# Heart proteome of mice with muscle-specific Bud23 deletion compared with Cre-negative littermates (rows 1–249 of 499)

BUD23 is a ribosomal RNA methyltransferase that, with its partner TRMT112, is needed for maturation of the small ribosomal subunit. Here Bud23 was deleted in heart and skeletal muscle by crossing floxed mice with Mck-Cre. Whole hearts from 26-day-old knockout mice, which develop severe cardiomyopathy, were compared with floxed littermates lacking Cre.

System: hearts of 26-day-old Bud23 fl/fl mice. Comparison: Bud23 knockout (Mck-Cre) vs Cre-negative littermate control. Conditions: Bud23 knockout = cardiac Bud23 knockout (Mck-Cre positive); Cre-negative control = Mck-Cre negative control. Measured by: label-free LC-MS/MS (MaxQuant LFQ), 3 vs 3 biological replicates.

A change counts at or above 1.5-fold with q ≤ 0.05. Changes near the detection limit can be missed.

Of 1891 proteins tested, 292 were higher and 207 lower in “Bud23 knockout” than in “Cre-negative control”.

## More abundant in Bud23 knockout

| Gene | Protein name | Factor | q |
| --- | --- | --- | --- |
| Xirp2 | Xin actin-binding repeat-containing protein 2 | 130× | 1e-06 |
| Myh7 | Myosin-7 | 39× | 0.0002 |
| Ctps1 | CTP synthase 1 | 25× | 0.0003 |
| Hspa1a/Hspa1b | Heat shock 70 kDa protein 1A | 11× | 0.0003 |
| Lgals3 | Galectin-3 | 8.2× | 0.0004 |
| Ppp1r12a | Protein phosphatase 1 regulatory subunit 12A | 7.7× | 0.0003 |
| Ankrd1 | Ankyrin repeat domain-containing protein 1 | 5.5× | 0.0001 |
| Nrap | Nebulin-related-anchoring protein | 5.4× | 0.0001 |
| Fhl1 | Four and a half LIM domains protein 1 | 5.2× | 0.0001 |
| Ace | Angiotensin-converting enzyme | 5.1× | 0.001 |
| Postn | Periostin | 4.8× | 1e-05 |
| Efhd2 | EF-hand domain-containing protein D2 | 4.8× | 0.0006 |
| Rtn4 | Reticulon-4 | 4× | 0.0001 |
| Mfap5 | Microfibrillar-associated protein 5 | 4× | 0.02 |
| Igf2r | Cation-independent mannose-6-phosphate receptor | 3.7× | 0.0002 |
| Cltb | Clathrin light chain B | 3.5× | 0.001 |
| Pakap | PALM2-AKAP2 fusion protein | 3.4× | 0.0003 |
| Synpo2l | Synaptopodin 2-like protein | 3.3× | 0.0001 |
| Eef1a1 | Elongation factor 1-alpha 1 | 3.1× | 0.0001 |
| Bax | Apoptosis regulator BAX | 2.9× | 0.0008 |
| Ephx1 | Epoxide hydrolase 1 | 2.9× | 0.0001 |
| Sorbs2 | Sorbin and SH3 domain-containing protein 2 | 2.9× | 0.0003 |
| Rbm3 | RNA-binding protein 3 | 2.8× | 0.0006 |
| Ltbp4 | Latent-transforming growth factor beta-binding protein 4 | 2.8× | 0.0006 |
| Lrp1 | Prolow-density lipoprotein receptor-related protein 1 | 2.8× | 0.002 |
| Eif5 | Eukaryotic translation initiation factor 5 | 2.7× | 0.0001 |
| Tgm2 | Protein-glutamine gamma-glutamyltransferase 2 | 2.6× | 0.001 |
| Npm1 | Nucleophosmin | 2.6× | 0.0002 |
| Eef1g | Elongation factor 1-gamma | 2.6× | 0.0002 |
| Fbn1 | Fibrillin-1 | 2.5× | 0.0002 |
| Pa2g4 | Proliferation-associated protein 2G4 | 2.5× | 0.0001 |
| Lmcd1 | LIM and cysteine-rich domains protein 1 | 2.5× | 0.001 |
| Septin11 | Septin-11 | 2.5× | 0.0001 |
| S100a6 | Protein S100-A6 | 2.5× | 0.002 |
| Fth1 | Ferritin heavy chain | 2.5× | 0.0007 |
| Rpl3 | Large ribosomal subunit protein uL3 | 2.5× | 0.0002 |
| Naa15 | N-alpha-acetyltransferase 15, NatA auxiliary subunit | 2.5× | 0.0004 |
| Crip1 | Cysteine-rich protein 1 | 2.4× | 0.003 |
| Emilin1 | EMILIN-1 | 2.4× | 0.0002 |
| Xirp1 | Xin actin-binding repeat-containing protein 1 | 2.4× | 0.0003 |
| Uchl1 | Ubiquitin carboxyl-terminal hydrolase isozyme L1 | 2.4× | 0.002 |
| Hspb1 | Heat shock protein beta-1 | 2.4× | 0.0003 |
| Hsp90aa1 | Heat shock protein HSP 90-alpha | 2.4× | 0.0001 |
| Eef1b | Elongation factor 1-beta | 2.4× | 0.0002 |
| Clic1 | Chloride intracellular channel protein 1 | 2.4× | 0.001 |
| Cttn | Src substrate cortactin | 2.3× | 0.004 |
| Eif4a1 | Eukaryotic initiation factor 4A-I | 2.3× | 0.0001 |
| Tpt1 | Translationally-controlled tumor protein | 2.3× | 0.0003 |
| Klc1 | Kinesin light chain 1 | 2.2× | 0.005 |
| Eif2s1 | Eukaryotic translation initiation factor 2 subunit 1 | 2.2× | 0.0005 |
| Rer1 | Protein RER1 | 2.2× | 0.0005 |
| Rbm8a | RNA-binding protein 8A | 2.2× | 0.002 |
| Ckap4 | Cytoskeleton-associated protein 4 | 2.2× | 0.0003 |
| Dpysl3 | Dihydropyrimidinase-related protein 3 | 2.2× | 0.0004 |
| Gyg1 | Glycogenin-1 | 2.2× | 0.0003 |
| Set | Protein SET | 2.2× | 0.001 |
| Ddx21 | Nucleolar RNA helicase 2 | 2.2× | 0.002 |
| Lrpap1 | Alpha-2-macroglobulin receptor-associated protein | 2.2× | 0.003 |
| Sparc | SPARC | 2.2× | 0.001 |
| Rras2 | Ras-related protein R-Ras2 | 2.2× | 0.001 |
| Nexn | Nexilin | 2.2× | 0.0005 |
| Tinagl1 | Tubulointerstitial nephritis antigen-like | 2.2× | 0.004 |
| Anxa1 | Annexin A1 | 2.2× | 0.0003 |
| Nudc | Nuclear migration protein nudC | 2.2× | 0.002 |
| Eef1d | Elongation factor 1-delta | 2.2× | 0.0008 |
| Clu | Clusterin | 2.1× | 0.002 |
| Clic5 | Chloride intracellular channel protein 5 | 2.1× | 0.003 |
| Banf1 | Barrier-to-autointegration factor | 2.1× | 0.002 |
| Rpl32/Rpl32-ps | Large ribosomal subunit protein eL32 | 2.1× | 0.0005 |
| Ergic1 | Endoplasmic reticulum-Golgi intermediate compartment protein 1 | 2.1× | 0.001 |
| Prkar1a | cAMP-dependent protein kinase type I-alpha regulatory subunit | 2.1× | 0.0003 |
| Mif | Macrophage migration inhibitory factor | 2.1× | 0.006 |
| Eif2s3x | Eukaryotic translation initiation factor 2 subunit 3, X-linked | 2.1× | 0.0002 |
| Arl8b | ADP-ribosylation factor-like protein 8B | 2.1× | 0.04 |
| Lrrc59 | Leucine-rich repeat-containing protein 59 | 2.1× | 0.0009 |
| Ybx1/Ybx2 | Y-box-binding protein 1 | 2.1× | 0.0004 |
| Csde1 | Cold shock domain-containing protein E1 | 2.1× | 0.002 |
| Ruvbl1 | RuvB-like 1 | 2.1× | 0.0008 |
| Nop58 | Nucleolar protein 58 | 2.1× | 0.001 |
| Ddx39a | ATP-dependent RNA helicase DDX39A | 2× | 0.002 |
| Bgn | Biglycan | 2× | 0.0003 |
| Arf4 | ADP-ribosylation factor 4 | 2× | 0.0007 |
| Mvp | Major vault protein | 2× | 0.0008 |
| Vat1 | Synaptic vesicle membrane protein VAT-1 homolog | 2× | 0.001 |
| Ap1m1 | AP-1 complex subunit mu-1 | 1.9× | 0.002 |
| Pon2 | Serum paraoxonase/arylesterase 2 | 1.9× | 0.003 |
| Eif3h | Eukaryotic translation initiation factor 3 subunit H | 1.9× | 0.0005 |
| Aprt | Adenine phosphoribosyltransferase | 1.9× | 0.002 |
| Mybbp1a | Myb-binding protein 1A | 1.9× | 0.0008 |
| Cnbp | CCHC-type zinc finger nucleic acid binding protein | 1.9× | 0.003 |
| Csrp3 | Cysteine and glycine-rich protein 3 | 1.9× | 0.0005 |
| Nop56 | Nucleolar protein 56 | 1.9× | 0.002 |
| Anxa3 | Annexin A3 | 1.9× | 0.006 |

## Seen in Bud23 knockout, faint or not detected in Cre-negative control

| Symbol | Protein | Replicates detected |
| --- | --- | --- |
| Myh4 | Myosin-4 | 3/3 |
| Ccn2 | CCN family member 2 | 3/3 |
| Fbln2 | Fibulin-2 | 3/3 |
| Col12a1 | Collagen alpha-1(XII) chain | 3/3 |
| Bdh1 | D-beta-hydroxybutyrate dehydrogenase, mitochondrial | 3/3 |
| Vcan | Versican core protein | 3/3 |
| Map1b | Microtubule-associated protein 1B | 3/3 |
| Efemp1 | EGF-containing fibulin-like extracellular matrix protein 1 | 3/3 |
| Ass1 | Argininosuccinate synthase | 3/3 |
| Synpo | Synaptopodin | 3/3 |
| Cnn3 | Calponin-3 | 3/3 |
| Gorasp2 | Golgi reassembly-stacking protein 2 | 3/3 |
| Thbs4 | Thrombospondin-4 | 3/3 |
| Nedd8 | Ubiquitin-like protein NEDD8 | 3/3 |
| Abcf1 | ATP-binding cassette sub-family F member 1 | 3/3 |
| H1-3 | Histone H1.3 | 3/3 |
| Igfbp7 | Insulin-like growth factor-binding protein 7 | 3/3 |
| Enah | Protein enabled homolog | 3/3 |
| Rcn3 | Reticulocalbin-3 | 3/3 |
| Faf2 | FAS-associated factor 2 | 3/3 |
| Arvcf | Splicing regulator ARVCF | 3/3 |
| Tm9sf3 | Transmembrane 9 superfamily member 3 | 3/3 |
| Vasp | Vasodilator-stimulated phosphoprotein | 3/3 |
| Eef1e1 | Eukaryotic translation elongation factor 1 epsilon-1 | 3/3 |
| Arf6 | ADP-ribosylation factor 6 | 3/3 |
| Lrrfip1 | Leucine-rich repeat flightless-interacting protein 1 | 3/3 |
| Dbn1 | Drebrin | 3/3 |
| Tnc | Tenascin | 3/3 |
| Scrn2 | Secernin-2 | 3/3 |
| Styxl2 | Serine/threonine/tyrosine-interacting-like protein 2 | 3/3 |
| Hspb3 | Heat shock protein beta-3 | 3/3 |
| Pgm3 | Phosphoacetylglucosamine mutase | 3/3 |
| Fmod | Fibromodulin | 3/3 |
| Srpra | Signal recognition particle receptor subunit alpha | 3/3 |
| Chmp6 | Charged multivesicular body protein 6 | 3/3 |
| Upp1 | Uridine phosphorylase 1 | 3/3 |
| Uba5 | Ubiquitin-like modifier-activating enzyme 5 | 3/3 |
| Napg | Gamma-soluble NSF attachment protein | 3/3 |
| Gclm | Glutamate--cysteine ligase regulatory subunit | 3/3 |
| Uqcc3 | Ubiquinol-cytochrome-c reductase complex assembly factor 3 | 3/3 |
| Ptgfrn | Prostaglandin F2 receptor negative regulator | 3/3 |
| Septin10 | Septin-10 | 3/3 |
| Tbcc | Tubulin-specific chaperone C | 3/3 |
| Srp19 | Signal recognition particle 19 kDa protein | 3/3 |
| Limd1 | LIM domain-containing protein 1 | 3/3 |
| Sntb2 | Beta-2-syntrophin | 3/3 |
| Filip1 | Filamin-A-interacting protein 1 | 3/3 |
| Tpr | Nucleoprotein TPR | 3/3 |
| Prorsd1 | Prolyl-tRNA synthetase associated domain-containing protein 1 | 3/3 |
| Myot | Myotilin | 3/3 |
| Rab3gap2 | Rab3 GTPase-activating protein non-catalytic subunit | 3/3 |
| Snx27 | Sorting nexin-27 | 3/3 |
| Uchl5 | Ubiquitin carboxyl-terminal hydrolase isozyme L5 | 3/3 |
| Acox3 | Peroxisomal acyl-coenzyme A oxidase 3 | 3/3 |
| Ppp6r3 | Serine/threonine-protein phosphatase 6 regulatory subunit 3 | 3/3 |
| Denr | Density-regulated protein | 3/3 |
| Hbs1l | HBS1-like protein | 3/3 |
| Actr10 | Actin-related protein 10 | 3/3 |
| Cr1l | Complement component receptor 1-like protein | 3/3 |
| Znrd2 | Protein ZNRD2 | 3/3 |
| Map1s | Microtubule-associated protein 1S | 3/3 |
| Eps15 | Epidermal growth factor receptor substrate 15 | 3/3 |
| Trmt10c | tRNA methyltransferase 10 homolog C | 3/3 |

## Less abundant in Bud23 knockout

| Gene | Name | Factor | q |
| --- | --- | --- | --- |
| Ces1d | Carboxylesterase 1D | 21× | 0.001 |
| Slc25a42 | Mitochondrial coenzyme A transporter SLC25A42 | 4.5× | 0.0005 |
| Coq8a | Atypical kinase COQ8A, mitochondrial | 4.2× | 0.0001 |
| Prodh | Proline dehydrogenase 1, mitochondrial | 4× | 0.0002 |
| Nampt | Nicotinamide phosphoribosyltransferase | 3.9× | 0.0009 |
| Adhfe1 | Hydroxyacid-oxoacid transhydrogenase, mitochondrial | 3.8× | 0.0003 |
| Gstk1 | Glutathione S-transferase kappa 1 | 3.4× | 0.0006 |
| Rtn2 | Reticulon-2 | 3.1× | 0.0002 |
| Slc2a4 | Solute carrier family 2, facilitated glucose transporter member 4 | 3.1× | 0.0002 |
| Isoc2a | Isochorismatase domain-containing protein 2A | 3× | 0.002 |
| Bzw2 | eIF5-mimic protein 1 | 2.7× | 0.002 |
| Selenbp1/Selenbp2 | Methanethiol oxidase | 2.7× | 0.0002 |
| Cmbl | Carboxymethylenebutenolidase homolog | 2.7× | 0.0003 |
| Fbp2 | Fructose-1,6-bisphosphatase isozyme 2 | 2.7× | 0.002 |
| Ndrg2 | Protein NDRG2 | 2.5× | 0.0001 |
| Aldh6a1 | Methylmalonate-semialdehyde/malonate-semialdehyde dehydrogenase [acylating], mitochondrial | 2.3× | 0.0001 |
| Adss1 | Adenylosuccinate synthetase isozyme 1 | 2.3× | 0.0001 |
| Msrb2 | Methionine-R-sulfoxide reductase B2, mitochondrial | 2.3× | 0.0005 |
| Echdc3 | Enoyl-CoA hydratase domain-containing protein 3, mitochondrial | 2.3× | 0.0003 |
| Kyat3 | Kynurenine--oxoglutarate transaminase 3 | 2.3× | 0.001 |
| Tmem143 | Transmembrane protein 143 | 2.3× | 0.0006 |
| Ucp3 | Putative mitochondrial transporter UCP3 | 2.2× | 0.0009 |
| Tcap | Telethonin | 2.2× | 0.0006 |
| Macrod1 | ADP-ribose glycohydrolase MACROD1 | 2.2× | 0.0002 |
| Gpd2 | Glycerol-3-phosphate dehydrogenase, mitochondrial | 2.2× | 0.03 |
| Dhrs7c | Dehydrogenase/reductase SDR family member 7C | 2.2× | 0.0004 |
| Bckdhb | 2-oxoisovalerate dehydrogenase subunit beta, mitochondrial | 2.2× | 0.0007 |
| Ank1 | Ankyrin-1 | 2.1× | 0.004 |
| Mmut | Methylmalonyl-CoA mutase, mitochondrial | 2.1× | 0.0003 |
| Mug1 | Murinoglobulin-1 | 2.1× | 0.05 |
| Txn2 | Thioredoxin, mitochondrial | 2.1× | 0.002 |
| Mccc2 | Methylcrotonoyl-CoA carboxylase beta chain, mitochondrial | 2× | 0.0006 |
| Me1 | NADP-dependent malic enzyme | 2× | 0.009 |
| Acss1 | Acetyl-coenzyme A synthetase 2-like, mitochondrial | 2× | 0.0007 |
| Gcdh | Glutaryl-CoA dehydrogenase, mitochondrial | 2× | 0.001 |
| Tmem65 | Transmembrane protein 65 | 2× | 0.001 |
| Plin3 | Perilipin-3 | 2× | 0.001 |
| Slc25a22 | Mitochondrial glutamate carrier 1 | 2× | 0.001 |
| Pam | Peptidyl-glycine alpha-amidating monooxygenase | 2× | 0.04 |
| Amacr | Alpha-methylacyl-CoA racemase | 2× | 0.0006 |
| Ezr | Ezrin | 2× | 0.0008 |
| Slc25a13 | Electrogenic aspartate/glutamate antiporter SLC25A13, mitochondrial | 2× | 0.0009 |
| Slc27a1 | Long-chain fatty acid transport protein 1 | 2× | 0.005 |
| Stom | Stomatin | 2× | 0.002 |
| Ckmt2 | Creatine kinase S-type, mitochondrial | 2× | 0.0005 |
| Ryr2 | Ryanodine receptor 2 | 2× | 0.0002 |
| Ak1 | Adenylate kinase isoenzyme 1 | 2× | 0.0004 |
| Hadh | Hydroxyacyl-coenzyme A dehydrogenase, mitochondrial | 2× | 0.0003 |
| Cmya5 | Cardiomyopathy-associated protein 5 | 1.9× | 0.003 |
| Gstm1 | Glutathione S-transferase Mu 1 | 1.9× | 0.0003 |
| Mccc1 | Methylcrotonoyl-CoA carboxylase subunit alpha, mitochondrial | 1.9× | 0.0004 |
| Mpc2 | Mitochondrial pyruvate carrier 2 | 1.9× | 0.0009 |
| Tst | Thiosulfate sulfurtransferase | 1.9× | 0.0009 |
| Gsta4 | Glutathione S-transferase A4 | 1.9× | 0.001 |
| Etfa | Electron transfer flavoprotein subunit alpha, mitochondrial | 1.9× | 0.0002 |
| Me3 | NADP-dependent malic enzyme, mitochondrial | 1.9× | 0.0009 |
| Crat | Carnitine O-acetyltransferase | 1.9× | 0.0004 |
| Ckm | Creatine kinase M-type | 1.9× | 0.001 |
| Gpc1 | Glypican-1 | 1.9× | 0.008 |
| Cab39 | Calcium-binding protein 39 | 1.9× | 0.003 |
| Stat5b/Stat5a | Signal transducer and activator of transcription 5B | 1.9× | 0.007 |
| Gatd3 | Glutamine amidotransferase-like class 1 domain-containing protein 3, mitochondrial | 1.9× | 0.0003 |
| Ppa2 | Inorganic pyrophosphatase 2, mitochondrial | 1.9× | 0.001 |
| Cox7a1 | Cytochrome c oxidase subunit 7A1, mitochondrial | 1.9× | 0.0003 |
| Bcat2 | Branched-chain-amino-acid aminotransferase, mitochondrial | 1.9× | 0.002 |
| Alad | Delta-aminolevulinic acid dehydratase | 1.9× | 0.001 |
| Afg1l | AFG1-like ATPase | 1.9× | 0.001 |
| Pdk2 | [Pyruvate dehydrogenase (acetyl-transferring)] kinase isozyme 2, mitochondrial | 1.9× | 0.0006 |
| Pfkm | ATP-dependent 6-phosphofructokinase, muscle type | 1.8× | 0.0006 |
| Acads | Short-chain specific acyl-CoA dehydrogenase, mitochondrial | 1.8× | 0.0003 |
| Acad10 | Acyl-CoA dehydrogenase family member 10 | 1.8× | 0.001 |
| Hibadh | 3-hydroxyisobutyrate dehydrogenase, mitochondrial | 1.8× | 0.0005 |
| Prdx5 | Peroxiredoxin-5, mitochondrial | 1.8× | 0.0006 |
| Gstp1/Gstp2 | Glutathione S-transferase P 1 | 1.8× | 0.0006 |
| Etfb | Electron transfer flavoprotein subunit beta | 1.8× | 0.0004 |
| Decr1 | 2,4-dienoyl-CoA reductase [(3E)-enoyl-CoA-producing], mitochondrial | 1.8× | 0.0006 |
| Pccb | Propionyl-CoA carboxylase beta chain, mitochondrial | 1.8× | 0.0005 |
| Isoc1 | Isochorismatase domain-containing protein 1 | 1.8× | 0.001 |
| Adh1 | Alcohol dehydrogenase 1 | 1.8× | 0.008 |
| Cluh | Clustered mitochondria protein homolog | 1.8× | 0.0009 |
| Hhatl | Protein-cysteine N-palmitoyltransferase HHAT-like protein | 1.8× | 0.003 |
| Glrx | Glutaredoxin-1 | 1.8× | 0.003 |
| Maob | Amine oxidase [flavin-containing] B | 1.8× | 0.0008 |
| Mpst | 3-mercaptopyruvate sulfurtransferase | 1.8× | 0.001 |
| Eno3 | Beta-enolase | 1.8× | 0.002 |
| Acaa2 | 3-ketoacyl-CoA thiolase, mitochondrial | 1.8× | 0.0004 |
| Nipsnap2 | Protein NipSnap homolog 2 | 1.8× | 0.0003 |
| Tuba4a | Tubulin alpha-4A chain | 1.7× | 0.0005 |
| Rmdn1 | Regulator of microtubule dynamics protein 1 | 1.7× | 0.0004 |
| Cand2 | Cullin-associated NEDD8-dissociated protein 2 | 1.7× | 0.0006 |
| Apoc3 | Apolipoprotein C-III | 1.7× | 0.05 |
| Acadm | Medium-chain specific acyl-CoA dehydrogenase, mitochondrial | 1.7× | 0.0005 |
| Mtfp1 | Mitochondrial fission process protein 1 | 1.7× | 0.005 |

Markers of cardiac stress and the fetal gene programme, including Myh7, Ankrd1, Xirp2 and Fhl1, are raised, as are extracellular matrix proteins such as periostin, CCN2, fibulin-2, versican and collagen XII, which points to fibrosis. Many of the proteins that fall are mitochondrial, for example COQ8A, proline dehydrogenase, UCP3 and BCKDHB. Because these hearts are failing, the stress and matrix changes probably follow from the cardiomyopathy and from a larger share of fibroblasts rather than directly from the loss of BUD23, whereas the study attributes the loss of mitochondrial proteins to BUD23 deficiency itself.